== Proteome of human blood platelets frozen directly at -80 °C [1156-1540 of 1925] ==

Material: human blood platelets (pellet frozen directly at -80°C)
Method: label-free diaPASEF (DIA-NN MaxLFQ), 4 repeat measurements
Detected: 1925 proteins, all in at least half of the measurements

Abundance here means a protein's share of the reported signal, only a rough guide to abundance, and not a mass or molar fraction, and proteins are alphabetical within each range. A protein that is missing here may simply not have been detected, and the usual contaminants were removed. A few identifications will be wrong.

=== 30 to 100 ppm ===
A1BG, Alpha-1B-glycoprotein
ABCC1, Multidrug resistance-associated protein 1
ABHD10, Palmitoyl-protein thioesterase ABHD10, mitochondrial
ABHD11, sn-1-specific diacylglycerol lipase ABHD11
ABLIM3, Actin-binding LIM protein 3
ABRAXAS2, BRISC complex subunit Abraxas 2
ACADS, Short-chain specific acyl-CoA dehydrogenase, mitochondrial
ACOT13, Acyl-coenzyme A thioesterase 13
ACOT2, Acyl-coenzyme A thioesterase 2, mitochondrial
ACOT9, Acyl-coenzyme A thioesterase 9, mitochondrial
ACOX1, Peroxisomal acyl-coenzyme A oxidase 1
ACSL5, Long-chain-fatty-acid--CoA ligase 5
ACSS1, Acetyl-coenzyme A synthetase 2-like, mitochondrial
ACTR10, Actin-related protein 10
ACYP1, Acylphosphatase-1
ADAMDEC1, ADAM DEC1
ADISSP, Adipose-secreted signaling protein
ADRM1, Proteasomal ubiquitin receptor ADRM1
AGFG1, Arf-GAP domain and FG repeat-containing protein 1
AGK, Acylglycerol kinase, mitochondrial
AGL, Glycogen debranching enzyme
AGPS, Alkyldihydroxyacetonephosphate synthase, peroxisomal
AHSA1, Activator of 90 kDa heat shock protein ATPase homolog 1
AIP, AH receptor-interacting protein
ALDH4A1, Delta-1-pyrroline-5-carboxylate dehydrogenase, mitochondrial
ANGPT1, Angiopoietin-1
ANK1, Ankyrin-1
ANKS1A, Ankyrin repeat and SAM domain-containing protein 1A
ANO10, Anoctamin-10
ANXA2, Annexin A2
AP1S1, AP-1 complex subunit sigma-1A
AP3B1, AP-3 complex subunit beta-1
AP3D1, AP-3 complex subunit delta-1
APOD, Apolipoprotein D
APOE, Apolipoprotein E
APOH, Beta-2-glycoprotein 1
APPL1, DCC-interacting protein 13-alpha
ARHGAP10, Rho GTPase-activating protein 10
ARHGAP4, Rho GTPase-activating protein 4
ARL1, ADP-ribosylation factor-like protein 1
ARL15, ADP-ribosylation factor-like protein 15
ARMCX3, Armadillo repeat-containing X-linked protein 3
ARPC5L, Actin-related protein 2/3 complex subunit 5-like protein
ASL, Argininosuccinate lyase
ATAD3A, ATPase family AAA domain-containing protein 3A
ATG3, Ubiquitin-like-conjugating enzyme ATG3
ATP1B3, Sodium/potassium-transporting ATPase subunit beta-3
ATP6V1C1, V-type proton ATPase subunit C 1
ATP6V1H, V-type proton ATPase subunit H
BANK1, B-cell scaffold protein with ankyrin repeats
BCL2L1, Bcl-2-like protein 1
BICD2, Protein bicaudal D homolog 2
BLVRB, Flavin reductase (NADPH)
BNIP2, BCL2/adenovirus E1B 19 kDa protein-interacting protein 2
C11orf54, Ester hydrolase C11orf54
C9, Complement component C9
CA1, Carbonic anhydrase 1
CALCOCO1, Calcium-binding and coiled-coil domain-containing protein 1
CAMK2D, Calcium/calmodulin-dependent protein kinase type II subunit delta
CAPN2, Calpain-2 catalytic subunit
CASP6, Caspase-6
CASP9, Caspase-9
CD109, CD109 antigen
CD99, CD99 antigen
CDC42BPB, Serine/threonine-protein kinase MRCK beta
CFH, Complement factor H
CHMP1A, Charged multivesicular body protein 1a
CIAPIN1, Anamorsin
CIRBP, Cold-inducible RNA-binding protein
CLCN3, H(+)/Cl(-) exchange transporter 3
CLIP1, CAP-Gly domain-containing linker protein 1
CNP, 2',3'-cyclic-nucleotide 3'-phosphodiesterase
COASY, Bifunctional coenzyme A synthase
COPG2, Coatomer subunit gamma-2
COPS2, COP9 signalosome complex subunit 2
COPS7A, COP9 signalosome complex subunit 7a
COPS8, COP9 signalosome complex subunit 8
CPPED1, Serine/threonine-protein phosphatase CPPED1
CRACD, Capping protein-inhibiting regulator of actin dynamics
CRYZ, Quinone oxidoreductase
CSTB, Cystatin-B
CTPS1, CTP synthase 1
CTPS2, CTP synthase 2
CTSC, Dipeptidyl peptidase 1
CUL2, Cullin-2
CYRIB, CYFIP-related Rac1 interactor B
DCTD, Deoxycytidylate deaminase
DCTN5, Dynactin subunit 5
DDX1, ATP-dependent RNA helicase DDX1
DGKG, Diacylglycerol kinase gamma
DIPK2A, Divergent protein kinase domain 2A
DNAJB2, DnaJ homolog subfamily B member 2
DOCK10, Dedicator of cytokinesis protein 10
DOK1, Docking protein 1
DPP7, Dipeptidyl peptidase 2
ECE1, Endothelin-converting enzyme 1
ECHS1, Enoyl-CoA hydratase, mitochondrial
EEA1, Early endosome antigen 1
EFNB1, Ephrin-B1
EHBP1L1, EH domain-binding protein 1-like protein 1
EIF1AX, Eukaryotic translation initiation factor 1A, X-chromosomal
EIF2S2, Eukaryotic translation initiation factor 2 subunit 2
EIF3B, Eukaryotic translation initiation factor 3 subunit B
EIF3CL, Eukaryotic translation initiation factor 3 subunit C-like protein
EIF3E, Eukaryotic translation initiation factor 3 subunit E
EIF3G, Eukaryotic translation initiation factor 3 subunit G
EIF3I, Eukaryotic translation initiation factor 3 subunit I
EIF3J, Eukaryotic translation initiation factor 3 subunit J
EIF4G3, Eukaryotic translation initiation factor 4 gamma 3
EIF6, Eukaryotic translation initiation factor 6
ELMO1, Engulfment and cell motility protein 1
ELOC, Elongin-C
EMC1, ER membrane protein complex subunit 1
EPHX2, Bifunctional epoxide hydrolase 2
EPRS1, Bifunctional glutamate/proline--tRNA ligase
ERGIC1, Endoplasmic reticulum-Golgi intermediate compartment protein 1
ERLIN2, Erlin-2
EXOC3, Exocyst complex component 3
EXOC4, Exocyst complex component 4
EXOC7, Exocyst complex component 7
F2, Prothrombin
FAM120A, Constitutive coactivator of PPAR-gamma-like protein 1
FAM177A1, Protein FAM177A1
FAM234A, Protein FAM234A
FARSB, Phenylalanine--tRNA ligase beta subunit
FBLN5, Fibulin-5
FER, Tyrosine-protein kinase Fer
FERMT2, Fermitin family homolog 2
FGD3, FYVE, RhoGEF and PH domain-containing protein 3
FHIP2A, FHF complex subunit HOOK interacting protein 2A
FHL2, Four and a half LIM domains protein 2
FIS1, Mitochondrial fission 1 protein
FKBP5, Peptidyl-prolyl cis-trans isomerase FKBP5
FLNC, Filamin-C
FSTL1, Follistatin-related protein 1
GAS2L1, GAS2-like protein 1
GATM, Glycine amidinotransferase, mitochondrial
GC, Vitamin D-binding protein
GFUS, GDP-L-fucose synthase
GGH, Gamma-glutamyl hydrolase
GLRX, Glutaredoxin-1
GLS, Glutaminase kidney isoform, mitochondrial
GMPR2, GMP reductase 2
GNB5, Guanine nucleotide-binding protein subunit beta-5
GNG10, Guanine nucleotide-binding protein G(I)/G(S)/G(O) subunit gamma-10
GORASP2, Golgi reassembly-stacking protein 2
GOT1, Aspartate aminotransferase, cytoplasmic
GRIPAP1, GRIP1-associated protein 1
GRK2, Beta-adrenergic receptor kinase 1
GRK6, G protein-coupled receptor kinase 6
GSK3A, Glycogen synthase kinase-3 alpha
GSTM3, Glutathione S-transferase Mu 3
GYS1, Glycogen [starch] synthase, muscle
HACD4, Very-long-chain (3R)-3-hydroxyacyl-CoA dehydratase 4
HDGF, Hepatoma-derived growth factor
HEBP2, Heme-binding protein 2
HIBADH, 3-hydroxyisobutyrate dehydrogenase, mitochondrial
HMGCL, Hydroxymethylglutaryl-CoA lyase, mitochondrial
HNRNPA1L3, Heterogeneous nuclear ribonucleoprotein A1-like 3
HNRNPD, Heterogeneous nuclear ribonucleoprotein D0
HNRNPH2, Heterogeneous nuclear ribonucleoprotein H2
HOOK3, Protein Hook homolog 3
HSDL1, Inactive hydroxysteroid dehydrogenase-like protein 1
HTRA2, Serine protease HTRA2, mitochondrial
HUWE1, E3 ubiquitin-protein ligase HUWE1
IFI35, Interferon-induced 35 kDa protein
IGHG3, Immunoglobulin heavy constant gamma 3
IGHV3-74, Immunoglobulin heavy variable 3-74
INPP4B, Inositol polyphosphate 4-phosphatase type II
INPP5A, Inositol polyphosphate-5-phosphatase A
INPP5B, Type II inositol 1,4,5-trisphosphate 5-phosphatase
INPP5D, Phosphatidylinositol 3,4,5-trisphosphate 5-phosphatase 1
INPPL1, Phosphatidylinositol 3,4,5-trisphosphate 5-phosphatase 2
ITGB5, Integrin beta-5
JAK3, Tyrosine-protein kinase JAK3
KGD4, Alpha-ketoglutarate dehydrogenase component 4
KIF13B, Kinesin-like protein KIF13B
KPNA1, Importin subunit alpha-5
KSR1, Kinase suppressor of Ras 1
LAMTOR1, Ragulator complex protein LAMTOR1
LDLRAP1, Low density lipoprotein receptor adapter protein 1
LETM1, Mitochondrial proton/calcium exchanger protein
LNPK, Endoplasmic reticulum junction formation protein lunapark
LPP, Lipoma-preferred partner
LXN, Latexin
LYPLAL1, Lysophospholipase-like protein 1
MACF1, Microtubule-actin cross-linking factor 1, isoforms 1/2/3/4/5
MAGT1, Dolichyl-diphosphooligosaccharide--protein glycosyltransferase subunit MAGT1
MAN2A1, Alpha-mannosidase 2
MAP2K2, Dual specificity mitogen-activated protein kinase kinase 2
MAP3K5, Mitogen-activated protein kinase kinase kinase 5
MAP4, Microtubule-associated protein 4
METAP1, Methionine aminopeptidase 1
MFSD6, Major facilitator superfamily domain-containing protein 6
MICAL1, [F-actin]-monooxygenase MICAL1
MOB2, MOB kinase activator 2
MOB3C, MOB kinase activator 3C
MPRIP, Myosin phosphatase Rho-interacting protein
MRI1, Methylthioribose-1-phosphate isomerase
MRPL12, Large ribosomal subunit protein bL12m
MTAP, S-methyl-5'-thioadenosine phosphorylase
MTM1, Myotubularin
MTMR12, Myotubularin-related protein 12
MTMR2, Phosphatidylinositol-3,5-bisphosphate 3-phosphatase MTMR2
MVP, Major vault protein
MYCBP, c-Myc-binding protein
MYO18A, Unconventional myosin-XVIIIa
MYO1C, Unconventional myosin-Ic
NAE1, NEDD8-activating enzyme E1 regulatory subunit
NDUFA8, NADH dehydrogenase [ubiquinone] 1 alpha subcomplex subunit 8
NDUFA9, NADH dehydrogenase [ubiquinone] 1 alpha subcomplex subunit 9, mitochondrial
NDUFB10, NADH dehydrogenase [ubiquinone] 1 beta subcomplex subunit 10
NDUFB3, NADH dehydrogenase [ubiquinone] 1 beta subcomplex subunit 3
NDUFB4, NADH dehydrogenase [ubiquinone] 1 beta subcomplex subunit 4
NDUFS1, NADH-ubiquinone oxidoreductase 75 kDa subunit, mitochondrial
NDUFS5, NADH dehydrogenase [ubiquinone] iron-sulfur protein 5
NDUFS7, NADH dehydrogenase [ubiquinone] iron-sulfur protein 7, mitochondrial
NDUFS8, NADH dehydrogenase [ubiquinone] iron-sulfur protein 8, mitochondrial
NDUFV1, NADH dehydrogenase [ubiquinone] flavoprotein 1, mitochondrial
NECTIN2, Nectin-2
NEDD4L, E3 ubiquitin-protein ligase NEDD4-like
NEK7, Serine/threonine-protein kinase Nek7
NIT1, Deaminated glutathione amidase
NIT2, Omega-amidase NIT2
NMT1, Glycylpeptide N-tetradecanoyltransferase 1
NRAS, GTPase NRas
NUCB1, Nucleobindin-1
NUDC, Nuclear migration protein nudC
NUDT5, ADP-sugar pyrophosphatase
OPA1, Dynamin-like GTPase OPA1, mitochondrial
OSBP, Oxysterol-binding protein 1
PAIP1, Polyadenylate-binding protein-interacting protein 1
PAWR, PRKC apoptosis WT1 regulator protein
PCCA, Propionyl-CoA carboxylase alpha chain, mitochondrial
PCNP, PEST proteolytic signal-containing nuclear protein
PDGFB, Platelet-derived growth factor subunit B
PFDN4, Prefoldin subunit 4
PFDN5, Prefoldin subunit 5
PFDN6, Prefoldin subunit 6
PI4KA, Phosphatidylinositol 4-kinase alpha
PICALM, Phosphatidylinositol-binding clathrin assembly protein
PIGR, Polymeric immunoglobulin receptor
PIK3CB, Phosphatidylinositol 4,5-bisphosphate 3-kinase catalytic subunit beta isoform
PIK3R1, Phosphatidylinositol 3-kinase regulatory subunit alpha
PITHD1, PITH domain-containing protein 1
PITPNC1, Cytoplasmic phosphatidylinositol transfer protein 1
PKHD1L1, Fibrocystin-L
PLA2G4A, Cytosolic phospholipase A2
PLCB3, 1-phosphatidylinositol 4,5-bisphosphate phosphodiesterase beta-3
PLCG2, 1-phosphatidylinositol 4,5-bisphosphate phosphodiesterase gamma-2
PLPBP, Pyridoxal phosphate homeostasis protein
PLXNA4, Plexin-A4
PMM2, Phosphomannomutase 2
PPID, Peptidyl-prolyl cis-trans isomerase D
PPME1, Protein phosphatase methylesterase 1
PPP2R2A, Serine/threonine-protein phosphatase 2A 55 kDa regulatory subunit B alpha isoform
PPP2R5A, Serine/threonine-protein phosphatase 2A 56 kDa regulatory subunit alpha isoform
PPP3R1, Calcineurin subunit B type 1
PPP6R3, Serine/threonine-protein phosphatase 6 regulatory subunit 3
PREP, Prolyl endopeptidase
PRKAR2A, cAMP-dependent protein kinase type II-alpha regulatory subunit
PRMT1, Protein arginine N-methyltransferase 1
PRPS1, Ribose-phosphate pyrophosphokinase 1
PSMC4, 26S proteasome regulatory subunit 6B
PSMC5, 26S proteasome regulatory subunit 8
PSMD12, 26S proteasome non-ATPase regulatory subunit 12
PSMD13, 26S proteasome non-ATPase regulatory subunit 13
PSMD2, 26S proteasome non-ATPase regulatory subunit 2
PSMD3, 26S proteasome non-ATPase regulatory subunit 3
PSMD5, 26S proteasome non-ATPase regulatory subunit 5
PSMD6, 26S proteasome non-ATPase regulatory subunit 6
PSMD7, 26S proteasome non-ATPase regulatory subunit 7
PTPN7, Tyrosine-protein phosphatase non-receptor type 7
PTPRA, Receptor-type tyrosine-protein phosphatase alpha
PTPRC, Receptor-type tyrosine-protein phosphatase C
PURB, Transcriptional regulator protein Pur-beta
PYM1, Partner of Y14 and mago
QARS1, Glutamine--tRNA ligase
RAB11FIP3, Rab11 family-interacting protein 3
RAB35, Ras-related protein Rab-35
RAB3GAP2, Rab3 GTPase-activating protein non-catalytic subunit
RABEP1, Rab GTPase-binding effector protein 1
RABGAP1, Rab GTPase-activating protein 1
RABGGTA, Geranylgeranyl transferase type-2 subunit alpha
RALA, Ras-related protein Ral-A
RARRES2, Retinoic acid receptor responder protein 2
RASA1, Ras GTPase-activating protein 1
RBPMS2, RNA-binding protein with multiple splicing 2
RER1, Protein RER1
RHOT2, Mitochondrial Rho GTPase 2
RIPOR3, RIPOR family member 3
RNF11, RING finger protein 11
RPLP2, Large ribosomal subunit protein P2
RTCA, RNA 3'-terminal phosphate cyclase
RTCB, RNA-splicing ligase RtcB homolog
S100A14, Protein S100-A14
SAMM50, Sorting and assembly machinery component 50 homolog
SBDS, Ribosome maturation protein SBDS
SCAMP3, Secretory carrier-associated membrane protein 3
SCFD1, Sec1 family domain-containing protein 1
SCP2, Sterol carrier protein 2
SEC23A, Protein transport protein Sec23A
SEC24C, Protein transport protein Sec24C
SEC62, Translocation protein SEC62
SELENOF, Selenoprotein F
SGTA, Small glutamine-rich tetratricopeptide repeat-containing protein alpha
SH3GLB2, Endophilin-B2
SLC25A12, Electrogenic aspartate/glutamate antiporter SLC25A12, mitochondrial
SLC27A4, Long-chain fatty acid transport protein 4
SLC44A1, Choline transporter-like protein 1
SLC9A1, Sodium/hydrogen exchanger 1
SLC9A9, Sodium/hydrogen exchanger 9
SLFN14, Protein SLFN14
SLK, STE20-like serine/threonine-protein kinase
SNX17, Sorting nexin-17
SNX6, Sorting nexin-6
SNX9, Sorting nexin-9
SORD, Sorbitol dehydrogenase
SPCS3, Signal peptidase complex subunit 3
SPECC1, Cytospin-B
SRM, Spermidine synthase
SRPRB, Signal recognition particle receptor subunit beta
STAT1, Signal transducer and activator of transcription 1-alpha/beta
STEAP3, Metalloreductase STEAP3
STK38, Serine/threonine-protein kinase 38
STOML2, Stomatin-like protein 2, mitochondrial
STON2, Stonin-2
STRN3, Striatin-3
SUGT1, Protein SGT1 homolog
SVIL, Supervillin
TAB1, TGF-beta-activated kinase 1 and MAP3K7-binding protein 1
TACC1, Transforming acidic coiled-coil-containing protein 1
TAP1, Antigen peptide transporter 1
TBC1D10B, TBC1 domain family member 10B
TBC1D15, TBC1 domain family member 15
TEC, Tyrosine-protein kinase Tec
TESC, Calcineurin B homologous protein 3
TEX264, Testis-expressed protein 264
TKFC, Triokinase/FMN cyclase
TMCC2, Transmembrane and coiled-coil domains protein 2
TMED5, Transmembrane emp24 domain-containing protein 5
TMEM43, Transmembrane protein 43
TMX3, Protein disulfide-isomerase TMX3
TNS1, Tensin-1
TOLLIP, Toll-interacting protein
TOMM40, Mitochondrial import receptor subunit TOM40 homolog
TPD52, Tumor protein D52
TRIM21, E3 ubiquitin-protein ligase TRIM21
TRIM25, E3 ubiquitin/ISG15 ligase TRIM25
TRPC6, Short transient receptor potential channel 6
TSC22D4, TSC22 domain family protein 4
TSG101, Tumor susceptibility gene 101 protein
TSPAN15, Tetraspanin-15
TSPAN32, Tetraspanin-32
TWF1, Twinfilin-1
UACA, Uveal autoantigen with coiled-coil domains and ankyrin repeats
UBA3, NEDD8-activating enzyme E1 catalytic subunit
UBA5, Ubiquitin-like modifier-activating enzyme 5
UBE2J1, Ubiquitin-conjugating enzyme E2 J1
UBE3C, Ubiquitin-protein ligase E3C
UBL4A, Ubiquitin-like protein 4A
UBR4, E3 ubiquitin-protein ligase UBR4
UCHL3, Ubiquitin carboxyl-terminal hydrolase isozyme L3
UFC1, Ubiquitin-fold modifier-conjugating enzyme 1
UFL1, E3 UFM1-protein ligase 1
UFM1, Ubiquitin-fold modifier 1
UMPS, Uridine 5'-monophosphate synthase
UPF1, Regulator of nonsense transcripts 1
UQCRB, Cytochrome b-c1 complex subunit 7
USP15, Ubiquitin carboxyl-terminal hydrolase 15
USP47, Ubiquitin carboxyl-terminal hydrolase 47
USP9X, Ubiquitin carboxyl-terminal hydrolase 9X
UTRN, Utrophin
VAT1, Synaptic vesicle membrane protein VAT-1 homolog
VKORC1L1, Vitamin K epoxide reductase complex subunit 1-like protein 1
VPS13A, Intermembrane lipid transfer protein VPS13A
VPS13C, Intermembrane lipid transfer protein VPS13C
VPS29, Vacuolar protein sorting-associated protein 29
VPS4A, Vacuolar protein sorting-associated protein 4A
VTA1, Vacuolar protein sorting-associated protein VTA1 homolog
VTI1B, Vesicle transport through interaction with t-SNAREs homolog 1B
XPO7, Exportin-7
YKT6, Synaptobrevin homolog YKT6
ZC3HAV1, Zinc finger CCCH-type antiviral protein 1
ZZEF1, Zinc finger ZZ-type and EF-hand domain-containing protein 1